## Effect of Staphylococcus aureus V8 protease on the proteome of human HaCaT keratinocytes

Confluent HaCaT keratinocytes in serum-free medium were exposed to recombinant V8 protease for 24 h and compared with vehicle-treated cells. V8, also called SspA, is a glutamyl endopeptidase secreted by Staphylococcus aureus. It cleaves extracellular proteins and damages keratinocyte layers, and it is thought to contribute to barrier breakdown in atopic dermatitis lesions.

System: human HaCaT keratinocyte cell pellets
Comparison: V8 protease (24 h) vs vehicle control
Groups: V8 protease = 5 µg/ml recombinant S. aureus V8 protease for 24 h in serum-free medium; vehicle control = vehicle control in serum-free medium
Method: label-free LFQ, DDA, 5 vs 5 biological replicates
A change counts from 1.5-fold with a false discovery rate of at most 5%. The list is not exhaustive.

Of 3975 proteins tested, none was higher and 2 lower in “V8 protease” than in “vehicle control”.

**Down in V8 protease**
Gene	Accession	Protein name	Factor	Same direction in
DDR1	Q08345	Epithelial discoidin domain-containing receptor 1	4.1×	5/5
SDC1	P18827	Syndecan-1	4×	5/5

Two cellular proteins fall significantly, both about four-fold: the collagen receptor DDR1 and syndecan-1. Both are transmembrane proteins with large extracellular domains, so losing them from the cells fits proteolytic shedding from the cell surface. The same decrease is seen when cells are pretreated with HBD2 before V8. The replicates are separate cultures of a single cell line, so they derive from one donor.